## Proteome of upland cotton (Gossypium hirsutum) leaves at control temperature [1-246 of 2953]

Leaves of upland cotton grown at normal temperature were sampled as a vegetative reference in a study of how heat (38/28 °C day/night) affects pollen development.

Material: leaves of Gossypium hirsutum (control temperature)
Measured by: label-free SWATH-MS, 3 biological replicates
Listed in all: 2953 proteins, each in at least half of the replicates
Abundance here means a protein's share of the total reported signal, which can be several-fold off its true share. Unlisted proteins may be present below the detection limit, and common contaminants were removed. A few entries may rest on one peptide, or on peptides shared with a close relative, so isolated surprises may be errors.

1. Ribulose bisphosphate carboxylase large chain (rbcL) — 13%
2. Plastocyanin (LOC107937574) — 5.6%
3. ATP synthase subunit alpha, chloroplastic (atpA) — 3.8%
4. Histone H4 (LOC107957992) — 2.6%
5. Chlorophyll a-b binding protein, chloroplastic (LOC107905868) — 2.3%
6. Mitochondrial outer membrane protein porin of 36 kDa (LOC107920015) — 1.5%
7. Multifunctional fusion protein (LOC107916703) — 1.4%
8. 20 kDa chaperonin, chloroplastic (LOC107901038) — 1%
9. Nucleoside diphosphate kinase (LOC107900804) — 1%
10. PR protein class 10 (LOC107915337) — 1%
11. Phosphoglycerate kinase (LOC107917863) — 0.97%
12. Histone H3 (LOC107914366) — 0.9%
13. Elongation factor Tu (LOC107949645) — 0.89%
14. Thylakoid lumenal 16.5 kDa protein, chloroplastic (LOC107953693) — 0.83%
15. Fiber dehydroascorbate reductase protein (DHAR1) — 0.79%
16. A0A1U8LXQ6 — 0.72%
17. Photosystem II protein D1 (psbA) — 0.68%
18. 33 kDa subunit of oxygen evolving system of photosystem II (LOC107896988) — 0.67%
19. Photosystem II D2 protein (psbD) — 0.64%
20. Chalcone-flavonone isomerase family protein (LOC107962221) — 0.59%
21. Small ribosomal subunit protein cS22 (LOC107959531) — 0.58%
22. ATP synthase subunit d, mitochondrial (LOC107930653) — 0.58%
23. HMA domain-containing protein (LOC107958585) — 0.55%
24. Photosystem II CP43 reaction center protein (psbC) — 0.5%
25. Chlorophyll a-b binding protein, chloroplastic (CBP1) — 0.48%
26. 28 kDa ribonucleoprotein, chloroplastic (LOC107953551) — 0.48%
27. Thioredoxin M-type, chloroplastic (LOC107952026) — 0.46%
28. Uncharacterized protein LOC107948614 (LOC107948614) — 0.46%
29. Dirigent protein (LOC107916918) — 0.46%
30. ATP synthase subunit b', chloroplastic (LOC107953773) — 0.45%
31. Aspartyl protease AED3 (LOC107896384) — 0.44%
32. Osmotin-like protein (LOC107906537) — 0.44%
33. Ribosome-recycling factor, chloroplastic (LOC107924544) — 0.44%
34. Annexin (LOC121202824) — 0.44%
35. Cytochrome b559 subunit alpha (psbE) — 0.42%
36. MLP-like protein 423 (LOC107886601) — 0.41%
37. 14-3-3 protein 6 (LOC107949143) — 0.39%
38. ATP synthase subunit delta, chloroplastic (LOC107936179) — 0.39%
39. Chlorophyll a-b binding protein, chloroplastic (LOC107923442) — 0.37%
40. ATP-dependent Clp protease proteolytic subunit (LOC107930114) — 0.37%
41. Glutaredoxin-dependent peroxiredoxin (LOC107939497) — 0.37%
42. A0A1U8PHL3 — 0.35%
43. glutathione transferase (LOC107929953) — 0.35%
44. 21 kDa seed protein (LOC107897809) — 0.35%
45. Heat shock 70 kDa protein 6, chloroplastic (LOC107927450) — 0.35%
46. H(+)-transporting two-sector ATPase (LOC107900061) — 0.33%
47. Desiccation-related protein PCC13-62 (LOC107929891) — 0.33%
48. thioredoxin-dependent peroxiredoxin (LOC107898212) — 0.32%
49. A0A1U8MJF7 — 0.32%
50. Cysteine synthase (LOC107928527) — 0.32%
51. A0A1U8PNH1 — 0.31%
52. Glyceraldehyde-3-phosphate dehydrogenase (LOC107914182) — 0.31%
53. CBS domain-containing protein CBSX3, mitochondrial (LOC107895150) — 0.31%
54. Photosystem I reaction center subunit N, chloroplastic (LOC107959615) — 0.31%
55. 50S ribosomal protein L12, chloroplastic (LOC107926542) — 0.31%
56. Glutaredoxin-dependent peroxiredoxin (LOC107905354) — 0.3%
57. Photosystem II repair protein PSB27-H1, chloroplastic (LOC107928811) — 0.29%
58. plastoquinol--plastocyanin reductase (LOC107909237) — 0.28%
59. A0A1U8LU39 — 0.27%
60. A0A1U8HR16 — 0.26%
61. Ycf54-like protein (LOC107963817) — 0.25%
62. Probable 2-oxoglutarate-dependent dioxygenase AOP1 isoform X3 (LOC107942044) — 0.25%
63. DUF642 domain-containing protein (LOC107900759) — 0.24%
64. Sedoheptulose-1,7-bisphosphatase, chloroplastic (LOC107951495) — 0.23%
65. A0A1U8M0H2 — 0.23%
66. Dirigent protein (LOC107943849) — 0.23%
67. UPF0603 protein At1g54780, chloroplastic (LOC107941400) — 0.23%
68. Small ribosomal subunit protein bS1c (LOC107951587) — 0.23%
69. Large ribosomal subunit protein bL9c (LOC107906638) — 0.23%
70. Probable calcium-binding protein CML13 (LOC107943447) — 0.23%
71. A0A1U8MML3 — 0.23%
72. Photosystem I reaction center subunit III (LOC107961788) — 0.23%
73. Photosystem I iron-sulfur center (psaC) — 0.23%
74. Prohibitin (LOC107959895) — 0.23%
75. ATP synthase subunit beta, chloroplastic (atpB) — 0.22%
76. Carbonic anhydrase (CA1) — 0.22%
77. Naringenin,2-oxoglutarate 3-dioxygenase (LOC121202986) — 0.22%
78. Elongation factor 1-beta 2 isoform X1 (LOC107959285) — 0.21%
79. Phosphoribulokinase (LOC107941387) — 0.2%
80. Large ribosomal subunit protein uL14c (rpl14) — 0.2%
81. Major pollen allergen Bet v 1-A (LOC107896610) — 0.2%
82. nucleoside-diphosphate kinase (LOC107947125) — 0.19%
83. Photosystem I reaction center subunit XI, chloroplastic (LOC107933978) — 0.19%
84. ATP synthase subunit b, chloroplastic (atpF) — 0.19%
85. Proteasome subunit alpha type (LOC107911700) — 0.18%
86. ATP-dependent zinc metalloprotease FTSH 2, chloroplastic (LOC107933089) — 0.18%
87. Metalloendoproteinase 1 (LOC107910864) — 0.18%
88. Ribulose bisphosphate carboxylase/oxygenase activase, chloroplastic (LOC107930076) — 0.18%
89. Photosystem II 10 kDa polypeptide, chloroplastic (PsbR) — 0.18%
90. 40S ribosomal protein S18 (LOC107889621) — 0.17%
91. Protein groES (LOC107949067) — 0.17%
92. RuBisCO large subunit-binding protein subunit beta, chloroplastic (LOC107906140) — 0.17%
93. Probable calcium-binding protein CML13 (LOC107946953) — 0.17%
94. Uncharacterized protein At5g02240 (LOC107891063) — 0.17%
95. 33 kDa subunit of oxygen evolving system of photosystem II (LOC107913117) — 0.17%
96. glutathione transferase (LOC107948962) — 0.17%
97. Malate dehydrogenase (LOC107925450) — 0.17%
98. ribulose-phosphate 3-epimerase (LOC107926703) — 0.16%
99. 40S ribosomal protein S28 (LOC107935967) — 0.16%
100. glutamate-1-semialdehyde 2,1-aminomutase (LOC107953580) — 0.16%
101. A0A1U8I1Z3 — 0.16%
102. Mg-protoporphyrin IX chelatase (LOC107886685) — 0.16%
103. 23 kDa subunit of oxygen evolving system of photosystem II (LOC107959740) — 0.16%
104. Glyceraldehyde-3-phosphate dehydrogenase (LOC107935841) — 0.16%
105. Protein CURVATURE THYLAKOID 1B, chloroplastic (LOC107922952) — 0.15%
106. Photosystem I reaction center subunit N, chloroplastic (LOC107913585) — 0.15%
107. Photosystem I reaction center subunit IV A, chloroplastic (LOC107925900) — 0.15%
108. Probable plastid-lipid-associated protein 13, chloroplastic (LOC107889502) — 0.15%
109. Glutaredoxin (LOC107888669) — 0.15%
110. Chlorophyll a-b binding protein, chloroplastic (CBP3) — 0.15%
111. 3-oxoacyl-[acyl-carrier-protein] reductase (LOC107903899) — 0.15%
112. Cysteine-rich repeat secretory protein 38 (LOC107916368) — 0.14%
113. Prohibitin (LOC107914214) — 0.14%
114. 14-3-3 protein 4 (LOC107954789) — 0.14%
115. 40S ribosomal protein S9-2 (LOC107959797) — 0.14%
116. Plastid-lipid-associated protein, chloroplastic (LOC107905678) — 0.14%
117. A0A1U8PSM6 — 0.14%
118. Uncharacterized protein (LOC107904508) — 0.13%
119. Reactive Intermediate Deaminase A, chloroplastic (LOC107920754) — 0.13%
120. glutathione transferase (LOC107924433) — 0.13%
121. A0A1U8PWL4 — 0.13%
122. Major allergen Pru ar 1 (LOC107908518) — 0.13%
123. Elongation factor P isoform X1 (LOC107941819) — 0.13%
124. 40S ribosomal protein S25 (LOC107949103) — 0.13%
125. A0A1U8JT87 — 0.13%
126. 14-3-3-like protein (LOC107962421) — 0.13%
127. Anthocyanidin reductase 2 (LOC107938221) — 0.13%
128. GTP-binding nuclear protein (LOC107909225) — 0.13%
129. 29 kDa ribonucleoprotein A, chloroplastic-like (LOC107899636) — 0.12%
130. Phosphotransferase (LOC107897355) — 0.12%
131. Uroporphyrinogen decarboxylase (LOC107904438) — 0.12%
132. 40S ribosomal protein S4 (LOC107914616) — 0.12%
133. Glutaredoxin isoform X2 (LOC107892273) — 0.12%
134. Triosephosphate isomerase, cytosolic (D2D303) — 0.12%
135. Oxygen-evolving enhancer protein 3, chloroplastic (LOC107941101) — 0.12%
136. Glyceraldehyde-3-phosphate dehydrogenase (LOC107957019) — 0.12%
137. 16 kDa subunit of oxygen evolving system of photosystem II (LOC107901779) — 0.11%
138. Chaperonin 60 subunit beta 2, chloroplastic (LOC107915751) — 0.11%
139. A0A1U8N0A9 — 0.11%
140. Ribulose bisphosphate carboxylase/oxygenase activase, chloroplastic (Q9AXG0) — 0.11%
141. Chlorophyll a-b binding protein, chloroplastic (LOC107948620) — 0.11%
142. Glycine-rich RNA-binding protein 2, mitochondrial (LOC107934430) — 0.11%
143. 40S ribosomal protein S15a-1 (LOC107954076) — 0.11%
144. Adenosine kinase (LOC107891140) — 0.11%
145. Small heat shock protein, chloroplastic (LOC107933331) — 0.11%
146. ABC transporter I family member 6, chloroplastic (LOC107904386) — 0.11%
147. Peroxidase (pod10) — 0.11%
148. A0A1U8HN51 — 0.1%
149. RNA helicase (LOC107958960) — 0.1%
150. Heat shock 70 kDa protein 17 (LOC107915754) — 0.1%
151. Ribulose bisphosphate carboxylase/oxygenase activase, chloroplastic (LOC107900463) — 0.1%
152. Lactoylglutathione lyase (LOC107963915) — 0.1%
153. 40S ribosomal protein S21 (LOC107930881) — 0.1%
154. NADH dehydrogenase [ubiquinone] iron-sulfur protein 4, mitochondrial (LOC107942622) — 0.099%
155. A0A1U8NF67 — 0.097%
156. Small ribosomal subunit protein uS19c (rps19) — 0.097%
157. peptidylprolyl isomerase (LOC107957236) — 0.096%
158. ATP-dependent Clp protease proteolytic subunit (LOC107961929) — 0.096%
159. Late embryogenesis abundant protein (LOC107942991) — 0.094%
160. PsbP domain protein 1 (PPD1) — 0.093%
161. Protein TIC 40, chloroplastic isoform X1 (LOC107936809) — 0.093%
162. Nascent polypeptide-associated complex subunit alpha-like protein 2 (LOC107947184) — 0.093%
163. Rieske domain-containing protein (LOC107957639) — 0.093%
164. Aspartic proteinase A1 (LOC107920178) — 0.092%
165. Photosystem I P700 chlorophyll a apoprotein A2 (psaB) — 0.091%
166. T-complex protein 1 subunit delta (LOC107890839) — 0.087%
167. 60S ribosomal protein L23 (LOC107922788) — 0.086%
168. Histone H2A (LOC107938788) — 0.086%
169. Enoyl-[acyl-carrier-protein] reductase [NADH], chloroplastic (LOC107898485) — 0.086%
170. MFP1 attachment factor 1 (LOC107958158) — 0.086%
171. Upstream activation factor subunit UAF30 (LOC107929407) — 0.084%
172. Ribulose bisphosphate carboxylase/oxygenase activase, chloroplastic (LOC107942112) — 0.084%
173. Probable mitochondrial-processing peptidase subunit beta, mitochondrial (LOC107924270) — 0.084%
174. Endo-1,31,4-beta-D-glucanase (LOC107943554) — 0.083%
175. Proteasome subunit alpha type (LOC107958303) — 0.083%
176. Thioredoxin H1 (LOC107951474) — 0.083%
177. ADP/ATP translocase (LOC107915706) — 0.083%
178. Elongation factor Tu (LOC107936898) — 0.083%
179. Thioredoxin M-type, chloroplastic (LOC107914129) — 0.082%
180. Ras-related protein RABH1b (LOC107945588) — 0.082%
181. Synechocystis YCF37-like (LOC107911999) — 0.081%
182. 40S ribosomal protein S19-3 (LOC107928243) — 0.081%
183. Peptidyl-prolyl cis-trans isomerase (LOC107889059) — 0.081%
184. Photosystem I reaction center subunit IV B, chloroplastic (LOC107923076) — 0.081%
185. Farnesyl pyrophosphate synthase 1 (FPS2) — 0.08%
186. Aspartate aminotransferase (LOC107901617) — 0.08%
187. Chlorophyll a-b binding protein, chloroplastic (LOC107954744) — 0.079%
188. Chloroplast stem-loop binding protein of 41 kDa a, chloroplastic (LOC107951862) — 0.079%
189. Succinate dehydrogenase subunit 5, mitochondrial (LOC107940310) — 0.079%
190. Calcyclin-binding protein (LOC107913790) — 0.078%
191. A0A1U8J3S6 — 0.077%
192. Probable aldo-keto reductase 1 (LOC107894865) — 0.077%
193. glutathione transferase (LOC107905263) — 0.076%
194. Riboflavin synthase isoform X3 (LOC107891252) — 0.076%
195. Uncharacterized protein (LOC107922065) — 0.075%
196. Proteasome subunit alpha type (LOC107957580) — 0.074%
197. Small ribosomal subunit protein uS5c (LOC107905792) — 0.074%
198. Thylakoid lumenal 17.4 kDa protein, chloroplastic (LOC107930179) — 0.073%
199. Peptidyl-prolyl cis-trans isomerase (LOC107910542) — 0.073%
200. Co-chaperone protein p23 (LOC107931244) — 0.073%
201. Geranylgeranyl diphosphate reductase, chloroplastic (LOC107949818) — 0.073%
202. Superoxide dismutase [Cu-Zn] (LOC107891599) — 0.072%
203. Protein transport protein SEC13 homolog B (LOC107939882) — 0.072%
204. Heat shock 70 kDa protein, mitochondrial (LOC107947388) — 0.071%
205. 3-hydroxyacyl-[acyl-carrier-protein] dehydratase (LOC107951686) — 0.07%
206. Elongation factor G, chloroplastic (LOC107924124) — 0.07%
207. Uncharacterized protein At1g32220, chloroplastic (LOC107920466) — 0.069%
208. Protein groES (LOC107891462) — 0.069%
209. Photosystem I P700 chlorophyll a apoprotein A1 (psaA) — 0.068%
210. Proteasome subunit beta (LOC107888373) — 0.068%
211. Photosystem II repair protein PSB27-H1, chloroplastic (LOC107932612) — 0.067%
212. Stress-response A/B barrel domain-containing protein At5g22580 (LOC107959383) — 0.067%
213. Germin-like protein (LOC107891727) — 0.066%
214. ATP-dependent Clp protease ATP-binding subunit CLPT1, chloroplastic-like (LOC107892044) — 0.066%
215. Transaldolase (LOC107898983) — 0.066%
216. Non-specific lipid-transfer protein (FSltp3) — 0.065%
217. Ferredoxin--NADP reductase, chloroplastic (LOC107958222) — 0.065%
218. 60S acidic ribosomal protein P1-like (LOC107890794) — 0.065%
219. glycerol-1-phosphatase (LOC107942733) — 0.065%
220. Protein disulfide-isomerase (LOC107905224) — 0.065%
221. Glycine-rich RNA-binding protein 2, mitochondrial (LOC107953481) — 0.064%
222. A0A1U8N4I9 — 0.064%
223. Outer envelope pore protein 21, chloroplastic (LOC107905715) — 0.063%
224. 16 kDa subunit of oxygen evolving system of photosystem II (LOC107924939) — 0.063%
225. Bifunctional dTDP-4-dehydrorhamnose 3,5-epimerase/dTDP-4-dehydrorhamnose reductase-like (LOC107963680) — 0.063%
226. Omega-hydroxypalmitate O-feruloyl transferase (LOC107886227) — 0.063%
227. Wound-induced basic protein-like (LOC107954677) — 0.062%
228. 14-3-3-like protein (LOC107934138) — 0.062%
229. 4a-hydroxytetrahydrobiopterin dehydratase (LOC107953604) — 0.062%
230. Pectinesterase (PME1) — 0.061%
231. 50S ribosomal protein L31 (LOC107957961) — 0.061%
232. Ketol-acid reductoisomerase (LOC107930369) — 0.06%
233. Thioredoxin-like protein CITRX, chloroplastic (LOC107915285) — 0.06%
234. Eukaryotic translation initiation factor 3 subunit F (LOC107934980) — 0.06%
235. phosphoribosylformylglycinamidine cyclo-ligase (LOC107924705) — 0.06%
236. Membrane-associated 30 kDa protein, chloroplastic isoform X2 (LOC107914625) — 0.06%
237. 60S ribosomal protein L11 (LOC107901696) — 0.06%
238. transketolase (LOC107954570) — 0.06%
239. Ribosomal protein (LOC107933969) — 0.059%
240. 2-methylene-furan-3-one reductase (LOC107886583) — 0.059%
241. Protein MET1, chloroplastic (LOC107948591) — 0.059%
242. Mitochondrial import inner membrane translocase subunit (LOC107929468) — 0.059%
243. Protein CURVATURE THYLAKOID 1A, chloroplastic (LOC107924157) — 0.059%
244. Proteasome subunit beta (LOC107893487) — 0.059%
245. phosphoglycolate phosphatase (LOC107934292) — 0.059%
246. A0A1U8LPJ6 — 0.058%

The photosynthetic machinery dominates. The Rubisco large chain is by far the most abundant protein, followed by plastocyanin, chloroplast ATP synthase, light-harvesting chlorophyll a/b-binding proteins and the photosystem II core subunits D1, D2 and CP43.